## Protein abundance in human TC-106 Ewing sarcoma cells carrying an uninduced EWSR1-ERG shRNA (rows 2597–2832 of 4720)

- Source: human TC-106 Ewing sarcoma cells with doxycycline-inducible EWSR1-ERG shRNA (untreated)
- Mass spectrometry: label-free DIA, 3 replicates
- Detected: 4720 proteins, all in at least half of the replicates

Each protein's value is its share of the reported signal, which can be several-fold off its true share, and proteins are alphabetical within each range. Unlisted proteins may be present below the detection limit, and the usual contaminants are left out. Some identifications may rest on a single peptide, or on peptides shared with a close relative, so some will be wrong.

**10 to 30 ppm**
ABCF3 (ATP-binding cassette sub-family F member 3); ACOT13 (Acyl-coenzyme A thioesterase 13); ADA (Adenosine deaminase); ADAM10 (Disintegrin and metalloproteinase domain-containing protein 10); ADAM17 (Disintegrin and metalloproteinase domain-containing protein 17); ADISSP (Adipose-secreted signaling protein); AGFG1 (Arf-GAP domain and FG repeat-containing protein 1); ANKRD11 (Ankyrin repeat domain-containing protein 11); ARIH1 (E3 ubiquitin-protein ligase ARIH1); ARMC6 (Armadillo repeat-containing protein 6); ASMTL (Probable bifunctional dTTP/UTP pyrophosphatase/methyltransferase protein); ATG4B (Cysteine protease ATG4B).
ATL2 (Atlastin-2); ATP6AP2 (Renin receptor); ATP6V1D (V-type proton ATPase subunit D); AUP1 (Lipid droplet-regulating VLDL assembly factor AUP1); BCAS3 (BCAS3 microtubule associated cell migration factor); BLM (RecQ-like DNA helicase BLM); BRD2 (Bromodomain-containing protein 2); CASP7 (Caspase-7); CASP8 (Caspase-8); CCNY (Cyclin-Y); CDC23 (Cell division cycle protein 23 homolog); CDC34 (Ubiquitin-conjugating enzyme E2 R1).
CDC42EP4 (Cdc42 effector protein 4); CDH11 (Cadherin-11); CDK5 (Cyclin-dependent kinase 5); CENPK (Centromere protein K); CFAP74 (Cilia- and flagella-associated protein 74); CFH (Complement factor H); CHAF1B (Chromatin assembly factor 1 subunit B); CHD8 (Chromodomain-helicase-DNA-binding protein 8); CHMP2A (Charged multivesicular body protein 2a); CHTOP (Chromatin target of PRMT1 protein); CLIP1 (CAP-Gly domain-containing linker protein 1); CMTR1 (Cap-specific mRNA (nucleoside-2'-O-)-methyltransferase 1).
CNOT3 (CCR4-NOT transcription complex subunit 3); CNOT9 (CCR4-NOT transcription complex subunit 9); COG7 (Conserved oligomeric Golgi complex subunit 7); COPS7A (COP9 signalosome complex subunit 7a); COPS7B (COP9 signalosome complex subunit 7b); CORO1B (Coronin-1B); CRYBG1 (Beta/gamma crystallin domain-containing protein 1); CSNK2A1 (Casein kinase II subunit alpha); CTSA (Lysosomal protective protein); CZIB (CXXC motif containing zinc binding protein); DBI (Acyl-CoA-binding protein); DCK (Deoxycytidine kinase).
DHPS (Deoxyhypusine synthase); DLG1 (Disks large homolog 1); DMBT1 (Scavenger receptor cysteine-rich domain-containing protein DMBT1); DNAJC2 (DnaJ homolog subfamily C member 2); DNAJC8 (DnaJ homolog subfamily C member 8); DPY30 (Protein dpy-30 homolog); EBP (3-beta-hydroxysteroid-Delta(8),Delta(7)-isomerase); EIF2D (Eukaryotic translation initiation factor 2D); ELMOD2 (ELMO domain-containing protein 2); ENAH (Protein enabled homolog); ENO3 (Beta-enolase); ERAP2 (Endoplasmic reticulum aminopeptidase 2).
ERF (ETS domain-containing transcription factor ERF); ERO1A (ERO1-like protein alpha); EXOC4 (Exocyst complex component 4); EXOSC1 (Exosome complex component CSL4); EXOSC8 (Exosome complex component RRP43); FAH (Fumarylacetoacetase); FIG4 (Polyphosphoinositide phosphatase); FLAD1 (FAD synthase); FLT1 (Vascular endothelial growth factor receptor 1); FOXK1 (Forkhead box protein K1); GAK (Cyclin-G-associated kinase); GALNT1 (Polypeptide N-acetylgalactosaminyltransferase 1).
GAP43 (Neuromodulin); GCC2 (GRIP and coiled-coil domain-containing protein 2); GCFC2 (Intron Large complex component GCFC2); GEMIN4 (Gem-associated protein 4); GINS1 (DNA replication complex GINS protein PSF1); GLDC (Glycine dehydrogenase (decarboxylating), mitochondrial); GMPPA (Mannose-1-phosphate guanylyltransferase regulatory subunit alpha); GNE (Bifunctional UDP-N-acetylglucosamine 2-epimerase/N-acetylmannosamine kinase); GNPDA2 (Glucosamine-6-phosphate deaminase 2); GNPNAT1 (Glucosamine 6-phosphate N-acetyltransferase); GOLPH3 (Golgi phosphoprotein 3); GOLT1B (Vesicle transport protein GOT1B).
GSK3A (Glycogen synthase kinase-3 alpha); GSK3B (Glycogen synthase kinase-3 beta); GSPT2 (Eukaryotic peptide chain release factor GTP-binding subunit ERF3B); GUK1 (Guanylate kinase); H1-0 (Histone H1.0); IGF1R (Insulin-like growth factor 1 receptor); IGF2BP2 (Insulin-like growth factor 2 mRNA-binding protein 2); INTS13 (Integrator complex subunit 13); INTS6 (Integrator complex subunit 6); IPO13 (Importin-13); IRS2 (Insulin receptor substrate 2); KDM2A (Lysine-specific demethylase 2A).
KHDRBS3 (KH domain-containing, RNA-binding, signal transduction-associated protein 3); LACTB2 (Endoribonuclease LACTB2); LMTK2 (Serine/threonine-protein kinase LMTK2); LRRFIP1 (Leucine-rich repeat flightless-interacting protein 1); LZIC (Protein LZIC); MAN2A1 (Alpha-mannosidase 2); MAP3K21 (Mitogen-activated protein kinase kinase kinase 21); ME1 (NADP-dependent malic enzyme); METTL1 (tRNA (guanine-N(7)-)-methyltransferase); MIA2 (Melanoma inhibitory activity protein 2); MOCS2 (Molybdopterin synthase catalytic subunit); MORC3 (MORC family CW-type zinc finger protein 3).
MPEG1 (Macrophage-expressed gene 1 protein); MRPL22 (Large ribosomal subunit protein uL22m); MRPL41 (Large ribosomal subunit protein mL41); MRPS18B (Small ribosomal subunit protein mS40); MRPS5 (Small ribosomal subunit protein uS5m); MRPS7 (Small ribosomal subunit protein uS7m); MSTO1 (Protein misato homolog 1); MT-ATP6 (ATP synthase F(0) complex subunit a); MVD (Diphosphomevalonate decarboxylase); MYO1B (Unconventional myosin-Ib); MYO5A (Unconventional myosin-Va); NAIP (Baculoviral IAP repeat-containing protein 1).
NCSTN (Nicastrin); NDRG2 (Protein NDRG2); NDUFA11 (NADH dehydrogenase [ubiquinone] 1 alpha subcomplex subunit 11); NDUFAF4 (NADH dehydrogenase [ubiquinone] 1 alpha subcomplex assembly factor 4); NDUFB8 (NADH dehydrogenase [ubiquinone] 1 beta subcomplex subunit 8, mitochondrial); NECAP1 (Adaptin ear-binding coat-associated protein 1); NFU1 (NFU1 iron-sulfur cluster scaffold homolog, mitochondrial); NKRF (NF-kappa-B-repressing factor); NOB1 (RNA-binding protein NOB1); NOL10 (Nucleolar protein 10); NOP16 (Nucleolar protein 16); NQO2 (Ribosyldihydronicotinamide dehydrogenase [quinone]).
NUBP1 (Cytosolic Fe-S cluster assembly factor NUBP1); NUDT9 (ADP-ribose pyrophosphatase, mitochondrial); NUP210 (Nuclear pore membrane glycoprotein 210); NUP62 (Nuclear pore glycoprotein p62); OXA1L (Mitochondrial inner membrane protein OXA1L); OXNAD1 (Oxidoreductase NAD-binding domain-containing protein 1); P3H1 (Prolyl 3-hydroxylase 1); P4HA1 (Prolyl 4-hydroxylase subunit alpha-1); PAIP2 (Polyadenylate-binding protein-interacting protein 2); PBX2 (Pre-B-cell leukemia transcription factor 2); PCCA (Propionyl-CoA carboxylase alpha chain, mitochondrial); PDCD5 (Programmed cell death protein 5).
PDIA5 (Protein disulfide-isomerase A5); PECAM1 (Platelet endothelial cell adhesion molecule); PELO (Protein pelota homolog); PEX1 (Peroxisomal ATPase PEX1); PFKFB3 (6-phosphofructo-2-kinase/fructose-2,6-bisphosphatase 3); PHF6 (PHD finger protein 6); PHIP (PH-interacting protein); PIH1D1 (PIH1 domain-containing protein 1); PIK3C2A (Phosphatidylinositol 4-phosphate 3-kinase C2 domain-containing subunit alpha); PIP4K2B (Phosphatidylinositol 5-phosphate 4-kinase type-2 beta); PLBD2 (Putative phospholipase B-like 2); PLK1 (Serine/threonine-protein kinase PLK1).
PNKP (Bifunctional polynucleotide phosphatase/kinase); POLD3 (DNA polymerase delta subunit 3); POLE3 (DNA polymerase epsilon subunit 3); POLR3B (DNA-directed RNA polymerase III subunit RPC2); PPM1A (Protein phosphatase 1A); PPM1F (Protein phosphatase 1F); PPP2R5E (Serine/threonine-protein phosphatase 2A 56 kDa regulatory subunit epsilon isoform); PREB (Guanine nucleotide-exchange factor SEC12); PRKAA1 (5'-AMP-activated protein kinase catalytic subunit alpha-1); PRKACA (cAMP-dependent protein kinase catalytic subunit alpha); PRMT3 (Protein arginine N-methyltransferase 3); PRP4K (Serine/threonine-protein kinase PRP4 homolog).
PRPSAP2 (Phosphoribosyl pyrophosphate synthase-associated protein 2); PXN (Paxillin); PYM1 (Partner of Y14 and mago); QSOX1 (Sulfhydryl oxidase 1); RAB11B (Ras-related protein Rab-11B); RABEP2 (Rab GTPase-binding effector protein 2); RABGAP1 (Rab GTPase-activating protein 1); RABGGTA (Geranylgeranyl transferase type-2 subunit alpha); RAP1A (Ras-related protein Rap-1A); RAP2B (Ras-related protein Rap-2b); RAPH1 (Ras-associated and pleckstrin homology domains-containing protein 1); RCL1 (RNA 3'-terminal phosphate cyclase-like protein).
RHOG (Rho-related GTP-binding protein RhoG); RNF123 (E3 ubiquitin-protein ligase RNF123); RPS29 (Small ribosomal subunit protein uS14); RPS6KA3 (Ribosomal protein S6 kinase alpha-3); SAMD1 (Sterile alpha motif domain-containing protein 1); SAMD9L (Sterile alpha motif domain-containing protein 9-like); SARS2 (Serine--tRNA ligase, mitochondrial); SETD3 (Actin-histidine N-methyltransferase); SLC29A1 (Equilibrative nucleoside transporter 1); SLC4A1 (Band 3 anion transport protein); SNRPC (U1 small nuclear ribonucleoprotein C); SNX12 (Sorting nexin-12).
SORT1 (Sortilin); SQLE (Squalene monooxygenase); SREK1 (Splicing regulatory glutamine/lysine-rich protein 1); SRP19 (Signal recognition particle 19 kDa protein); STAU2 (Double-stranded RNA-binding protein Staufen homolog 2); STIM1 (Stromal interaction molecule 1); STK26 (Serine/threonine-protein kinase 26); STRN4 (Striatin-4); TAF5 (Transcription initiation factor TFIID subunit 5); TBC1D5 (TBC1 domain family member 5); TBC1D8B (TBC1 domain family member 8B); TELO2 (Telomere length regulation protein TEL2 homolog).
TEX10 (Testis-expressed protein 10); TEX2 (Testis-expressed protein 2); THOC1 (THO complex subunit 1); THOC6 (THO complex subunit 6); TM9SF4 (Transmembrane 9 superfamily member 4); TMCO1 (Calcium load-activated calcium channel); TMEM168 (Transmembrane protein 168); TMEM87A (Transmembrane protein 87A); TNRC6A (Trinucleotide repeat-containing gene 6A protein); TOMM7 (Mitochondrial import receptor subunit TOM7 homolog); TP53BP2 (Apoptosis-stimulating of p53 protein 2); TPD52 (Tumor protein D52).
TPX2 (Targeting protein for Xklp2); TRIM33 (E3 ubiquitin-protein ligase TRIM33); TRMT6 (tRNA (adenine(58)-N(1))-methyltransferase non-catalytic subunit TRM6); TSPAN5 (Tetraspanin-5); TXNL4A (Thioredoxin-like protein 4A); UBA5 (Ubiquitin-like modifier-activating enzyme 5); UBE2D3 (Ubiquitin-conjugating enzyme E2 D3); UBE3C (Ubiquitin-protein ligase E3C); UBL5 (Ubiquitin-like protein 5); UBXN6 (UBX domain-containing protein 6); UQCRQ (Cytochrome b-c1 complex subunit 8); VCAN (Versican core protein).
VHL (von Hippel-Lindau disease tumor suppressor); VPS16 (Vacuolar protein sorting-associated protein 16 homolog); WBP2 (WW domain-binding protein 2); WDR74 (WD repeat-containing protein 74); YTHDC2 (3'-5' RNA helicase YTHDC2); ZMYND11 (Zinc finger MYND domain-containing protein 11); ZNF428 (Zinc finger protein 428); ZRANB2 (Zinc finger Ran-binding domain-containing protein 2).